Title: Drosophila melanogaster CG11837 (Probable dimethyladenosine transferase)

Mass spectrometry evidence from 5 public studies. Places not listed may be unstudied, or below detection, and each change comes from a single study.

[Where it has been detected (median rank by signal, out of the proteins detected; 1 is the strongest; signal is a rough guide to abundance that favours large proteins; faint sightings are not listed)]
  prepupa | no. 2800 of 6900 (1 study)
  S2R+ cells | no. 2700 of 4200 (1 study)

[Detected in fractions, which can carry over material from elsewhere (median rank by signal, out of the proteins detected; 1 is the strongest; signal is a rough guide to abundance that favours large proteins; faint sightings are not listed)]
  Kc167 cells, nucleus | no. 700 of 3600 (1 study)

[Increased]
  P. entomophila infection (16 h) vs uninfected [dissected guts of adult male Drosophila melanogaster]: 1.9-fold (n=5)
  P. entomophila infection (16 h) vs uninfected [dissected guts of adult female Drosophila melanogaster]: 1.6-fold (n=5)
  Virilizer knockdown vs lacZ control knockdown [Drosophila S2R+ cells]: 1.7-fold (n=4)

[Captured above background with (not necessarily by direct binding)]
  UV crosslinked vs non-crosslinked [oligo-dT polyA+ RNA pull-downs from Drosophila S2 cells]: 4.7-fold (n=3)